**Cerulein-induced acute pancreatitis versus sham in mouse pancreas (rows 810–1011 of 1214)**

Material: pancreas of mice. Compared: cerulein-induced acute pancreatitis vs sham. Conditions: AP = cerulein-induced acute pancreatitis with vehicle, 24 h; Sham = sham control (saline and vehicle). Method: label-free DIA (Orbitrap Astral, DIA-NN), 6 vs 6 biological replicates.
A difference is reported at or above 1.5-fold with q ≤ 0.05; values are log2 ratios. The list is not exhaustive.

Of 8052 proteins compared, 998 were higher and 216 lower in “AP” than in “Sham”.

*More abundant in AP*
symbol,protein,log2_fold_change,q
Colgalt1,Procollagen galactosyltransferase 1,+0.9,0.0008
C5ar1,C5a anaphylatoxin chemotactic receptor 1,+0.9,0.01
Erap1,Endoplasmic reticulum aminopeptidase 1,+0.9,0.0007
Ankrd44,Serine/threonine-protein phosphatase 6 regulatory ankyrin repeat subunit B,+0.9,0.0005
Isg20l2,Interferon-stimulated 20 kDa exonuclease-like 2,+0.9,0.0004
Impact,Protein IMPACT,+0.9,0.0008
Chka,Choline kinase alpha,+0.9,0.0009
Inpp5d,"Phosphatidylinositol 3,4,5-trisphosphate 5-phosphatase 1",+0.9,0.02
Crmp1,Dihydropyrimidinase-related protein 1,+0.9,0.01
Flna,Filamin-A,+0.9,0.005
Try4,Trypsin-4,+0.9,0.0001
Hck,Tyrosine-protein kinase HCK,+0.9,0.03
Nectin1,Nectin-1,+0.9,3e-05
Fnbp1,Formin-binding protein 1,+0.9,0.04
Fut11,GDP-fucose protein O-fucosyltransferase 4,+0.9,0.002
Lgals9,Galectin-9,+0.9,0.0001
Ampd3,AMP deaminase 3,+0.9,0.0001
Slc35b1,Solute carrier family 35 member B1,+0.9,0.007
Cul7,Cullin-7,+0.9,3e-06
Myo1b,Unconventional myosin-Ib,+0.9,6e-05
Nudt7,Peroxisomal coenzyme A diphosphatase NUDT7,+0.9,0.002
Plod1,"Procollagen-lysine,2-oxoglutarate 5-dioxygenase 1",+0.9,8e-05
Nck2,Cytoplasmic protein NCK2,+0.9,6e-06
Itga4,Integrin alpha-4,+0.9,0.002
Trim47,E3 ubiquitin-protein ligase TRIM47,+0.9,0.0002
Nfatc1,"Nuclear factor of activated T-cells, cytoplasmic 1",+0.9,1e-05
Myo1e,Unconventional myosin-Ie,+0.9,2e-06
Gla,Alpha-galactosidase A,+0.9,0.0003
Speg,Striated muscle-specific serine/threonine-protein kinase,+0.9,0.04
Rela,Transcription factor p65,+0.9,4e-07
Slc25a30,Kidney mitochondrial carrier protein 1,+0.9,0.02
Ighv7-3,Immunoglobulin heavy variable 7-3,+0.9,0.05
Palld,Palladin,+0.9,0.01
Mob3a,MOB kinase activator 3A,+0.9,0.01
H2-T23,"H-2 class I histocompatibility antigen, D-37 alpha chain",+0.9,0.03
Limd2,LIM domain-containing protein 2,+0.8,0.04
Heatr5a,HEAT repeat-containing protein 5A,+0.8,0.0001
Ptpn3,Tyrosine-protein phosphatase non-receptor type 3,+0.8,8e-05
Jak1,Tyrosine-protein kinase JAK1,+0.8,3e-06
Ocln,Occludin,+0.8,0.0001
Golm1,Golgi membrane protein 1,+0.8,0.0003
Anxa1,Annexin A1,+0.8,0.005
Tuft1,Tuftelin,+0.8,0.02
Cep170,Centrosomal protein of 170 kDa,+0.8,1e-05
Gpcpd1,Glycerophosphocholine phosphodiesterase GPCPD1,+0.8,0.0001
St14,Suppressor of tumorigenicity 14 protein homolog,+0.8,1e-06
Uba7,Ubiquitin-like modifier-activating enzyme 7,+0.8,0.006
H6pd,GDH/6PGL endoplasmic bifunctional protein,+0.8,0.003
Serpinh1,Serpin H1,+0.8,0.0005
H3f4,Histone H3,+0.8,0.0001
Dhps,Deoxyhypusine synthase,+0.8,6e-06
C1ra,Complement C1r-A subcomponent,+0.8,0.008
Ctsc,Dipeptidyl peptidase 1,+0.8,5e-05
Pitpnc1,Cytoplasmic phosphatidylinositol transfer protein 1,+0.8,7e-05
Pip4k2a,Phosphatidylinositol 5-phosphate 4-kinase type-2 alpha,+0.8,0.02
Map4,Microtubule-associated protein 4,+0.8,3e-05
Casz1,Zinc finger protein castor homolog 1,+0.8,0.003
H1-5,Histone H1.5,+0.8,0.001
Mafg,Transcription factor MafG,+0.8,0.0002
Elovl5,Very long chain fatty acid elongase 5,+0.8,0.002
Itm2c,Integral membrane protein 2C,+0.8,3e-05
Tnfaip2,Tumor necrosis factor alpha-induced protein 2,+0.8,0.009
Hacl1,2-hydroxyacyl-CoA lyase 1,+0.8,0.006
Lgals3bp,Galectin-3-binding protein,+0.8,0.002
Hspa4l,Heat shock 70 kDa protein 4L,+0.8,4e-06
Spg21,Maspardin,+0.8,1e-06
Banp,Protein BANP,+0.8,0.02
Map7d1,MAP7 domain-containing protein 1,+0.8,3e-05
Lpcat2,Lysophosphatidylcholine acyltransferase 2,+0.8,0.008
Rab34,Ras-related protein Rab-34,+0.8,0.0007
Fam50a,Protein FAM50A,+0.8,0.0001
Gbp3,Guanylate-binding protein 3,+0.8,0.03
Msh6,DNA mismatch repair protein Msh6,+0.8,2e-05
Celf2,CUGBP Elav-like family member 2,+0.8,0.002
Pdlim7,PDZ and LIM domain protein 7,+0.8,0.03
Cd63,CD63 antigen,+0.8,1e-05
Yju2,Splicing factor YJU2,+0.8,0.004
Nfkbia,NF-kappa-B inhibitor alpha,+0.8,0.003
Btd,Biotinidase,+0.8,0.009
Cst3,Cystatin-C,+0.8,3e-05
Arhgef40,Rho guanine nucleotide exchange factor 40,+0.8,0.0004
Ccdc97,Coiled-coil domain-containing protein 97,+0.8,9e-05
Rab8b,Ras-related protein Rab-8B,+0.8,0.001
Ctdnep1,CTD nuclear envelope phosphatase 1,+0.8,0.002
Fbxo30,F-box only protein 30,+0.8,3e-05
Ppp1r18,Phostensin,+0.8,0.01
Lgals8,Galectin-8,+0.8,7e-06
Kdelr3,ER lumen protein-retaining receptor 3,+0.8,0.003
Prcp,Lysosomal Pro-X carboxypeptidase,+0.8,0.005
Stk17b,Serine/threonine-protein kinase 17B,+0.8,0.009
St3gal4,"CMP-N-acetylneuraminate-beta-galactosamide-alpha-2,3-sialyltransferase 4",+0.8,0.02
Ctrb1,Chymotrypsinogen B,+0.8,3e-05
Pvr,Poliovirus receptor,+0.8,5e-06
Mboat7,Membrane-bound acylglycerophosphatidylinositol O-acyltransferase MBOAT7,+0.8,0.003
Kdelr1,ER lumen protein-retaining receptor 1,+0.8,0.006
Mmp2,72 kDa type IV collagenase,+0.8,0.006
Ksr1,Kinase suppressor of Ras 1,+0.8,0.01
Lpgat1,Acyl-CoA:lysophosphatidylglycerol acyltransferase 1,+0.8,0.004
Jund,Transcription factor JunD,+0.8,0.04
Mapkapk2,MAP kinase-activated protein kinase 2,+0.8,3e-05
Elovl1,Very long chain fatty acid elongase 1,+0.8,0.003
Cenpa,Histone H3-like centromeric protein A,+0.8,0.01
Gpx3,Glutathione peroxidase 3,+0.8,0.0005
Tcn2,Transcobalamin-2,+0.8,0.002
Mcm5,DNA replication licensing factor MCM5,+0.8,0.003
Smad1,Mothers against decapentaplegic homolog 1,+0.8,1e-05
Ttyh3,Protein tweety homolog 3,+0.8,0.03
Anxa2,Annexin A2,+0.8,0.001
Vcam1,Vascular cell adhesion protein 1,+0.8,0.002
Gsn,Gelsolin,+0.8,3e-05
Eapp,E2F-associated phosphoprotein,+0.8,0.01
Castor2,Cytosolic arginine sensor for mTORC1 subunit 2,+0.8,0.004
Tead1,Transcriptional enhancer factor TEF-1,+0.8,0.002
Npl,N-acetylneuraminate lyase,+0.8,0.02
Csf1r,Macrophage colony-stimulating factor 1 receptor,+0.8,0.02
Tor3a,Torsin-3A,+0.8,0.006
Chic2,Cysteine-rich hydrophobic domain-containing protein 2,+0.8,0.008
Pirb,Paired immunoglobulin-like receptor B,+0.8,0.02
Tagln2,Transgelin-2,+0.8,8e-06
Morc3,MORC family CW-type zinc finger protein 3,+0.8,0.002
Sema4b,Semaphorin-4B,+0.8,9e-05
Sh3pxd2b,SH3 and PX domain-containing protein 2B,+0.8,0.0007
Aph1a,Gamma-secretase subunit APH-1A,+0.8,0.01
Antxr2,Anthrax toxin receptor 2,+0.8,0.0001
Bcar1,Breast cancer anti-estrogen resistance protein 1,+0.8,0.002
Ap1s2,AP-1 complex subunit sigma-2,+0.8,0.01
Alg8,"Dolichyl pyrophosphate Glc1Man9GlcNAc2 alpha-1,3-glucosyltransferase",+0.8,0.02
Rel,Proto-oncogene c-Rel,+0.8,0.02
Fam177a1,Protein FAM177A1,+0.8,0.0003
Cblb,E3 ubiquitin-protein ligase CBL-B,+0.8,0.0005
Mgst1,Microsomal glutathione S-transferase 1,+0.8,0.02
Frmd8,FERM domain-containing protein 8,+0.8,2e-05
Icam1,Intercellular adhesion molecule 1,+0.8,0.005
Slc15a4,Solute carrier family 15 member 4,+0.8,0.002
Vcan,Versican core protein,+0.8,0.003
Dstn,Destrin,+0.8,5e-06
Baz1a,Bromodomain adjacent to zinc finger domain protein 1A,+0.8,0.007
Cers4,Ceramide synthase 4,+0.8,0.004
Col1a1,Collagen alpha-1(I) chain,+0.8,0.03
Arrdc1,Arrestin domain-containing protein 1,+0.8,3e-05
Nsmce3,Non-structural maintenance of chromosomes element 3 homolog,+0.8,0.002
Sp2,Transcription factor Sp2,+0.8,0.03
Lama5,Laminin subunit alpha-5,+0.8,0.0008
Kpna2,Importin subunit alpha-1,+0.8,2e-05
Plxna1,Plexin-A1,+0.8,0.0001
Macroh2a1,Core histone macro-H2A.1,+0.8,0.0005
Prpf8,Pre-mRNA-processing-splicing factor 8,+0.8,0.0002
Ptk2b,Protein-tyrosine kinase 2-beta,+0.8,0.0009
Tbrg1,Transforming growth factor beta regulator 1,+0.8,0.04
Nbeal2,Neurobeachin-like protein 2,+0.8,3e-05
Atf7ip,Activating transcription factor 7-interacting protein 1,+0.8,0.0004
Itgav,Integrin alpha-V,+0.8,0.0003
Ptp4a3,Protein tyrosine phosphatase type IVA 3,+0.7,0.01
Top2a,DNA topoisomerase 2-alpha,+0.7,0.03
Tpm4,Tropomyosin alpha-4 chain,+0.7,0.04
Daam1,Disheveled-associated activator of morphogenesis 1,+0.7,3e-05
Inf2,Inverted formin-2,+0.7,0.006
Pold3,DNA polymerase delta subunit 3,+0.7,5e-05
Slc7a3,Cationic amino acid transporter 3,+0.7,0.001
Fth1,Ferritin heavy chain,+0.7,0.0003
Pex16,Peroxisomal membrane protein PEX16,+0.7,0.0005
Marcks,Myristoylated alanine-rich C-kinase substrate,+0.7,0.002
Cd276,CD276 antigen,+0.7,0.001
Ndfip1,NEDD4 family-interacting protein 1,+0.7,0.03
Fbxw11,F-box/WD repeat-containing protein 11,+0.7,4e-05
Mfsd1,Lysosomal dipeptide transporter MFSD1,+0.7,0.001
Map4k4,Mitogen-activated protein kinase kinase kinase kinase 4,+0.7,3e-05
Lmf2,Lipase maturation factor 2,+0.7,0.04
Acsl4,Long-chain-fatty-acid--CoA ligase 4,+0.7,1e-06
Ppfibp1,Liprin-beta-1,+0.7,3e-06
Gan,Gigaxonin,+0.7,0.0002
Stat1,Signal transducer and activator of transcription 1,+0.7,0.04
Pla2g4a,Cytosolic phospholipase A2,+0.7,0.003
Rap2b,Ras-related protein Rap-2b,+0.7,0.0002
Fbxo6,F-box only protein 6,+0.7,2e-05
Dpagt1,UDP-N-acetylglucosamine--dolichyl-phosphate N-acetylglucosaminephosphotransferase,+0.7,0.004
Dbn1,Drebrin,+0.7,0.0007
Itgb6,Integrin beta-6,+0.7,0.0004
Tbl1xr1,F-box-like/WD repeat-containing protein TBL1XR1,+0.7,0.004
Cyth4,Cytohesin-4,+0.7,0.006
Crot,Peroxisomal carnitine O-octanoyltransferase,+0.7,2e-06
Hnrnpa0,Heterogeneous nuclear ribonucleoprotein A0,+0.7,9e-06
Mcmbp,Mini-chromosome maintenance complex-binding protein,+0.7,0.0001
Ncoa3,Nuclear receptor coactivator 3,+0.7,0.006
Med23,Mediator of RNA polymerase II transcription subunit 23,+0.7,0.0006
Pex11b,Peroxisomal membrane protein 11B,+0.7,0.0002
Dcun1d5,DCN1-like protein 5,+0.7,0.003
Hfe,Hereditary hemochromatosis protein homolog,+0.7,0.04
Hgsnat,Heparan-alpha-glucosaminide N-acetyltransferase,+0.7,0.003
Smarcad1,SWI/SNF-related matrix-associated actin-dependent regulator of chromatin subfamily A containing DEAD/H box 1,+0.7,0.01
Fbxw8,F-box/WD repeat-containing protein 8,+0.7,4e-05
Letmd1,LETM1 domain-containing protein 1,+0.7,0.007
Mcm3,DNA replication licensing factor MCM3,+0.7,0.02
Prkcd,Protein kinase C delta type,+0.7,0.0005
Rpl18,Large ribosomal subunit protein eL18,+0.7,0.006
Ctsh,Pro-cathepsin H,+0.7,0.006
Crlf3,Cytokine receptor-like factor 3,+0.7,0.04
Lmbrd1,Lysosomal cobalamin transport escort protein LMBD1,+0.7,0.0004
Slc25a24,Mitochondrial adenyl nucleotide antiporter SLC25A24,+0.7,0.0001
Znf592,Zinc finger protein 592,+0.7,0.001
Matn4,Matrilin-4,+0.7,4e-06
Slc1a5,Neutral amino acid transporter B(0),+0.7,1e-05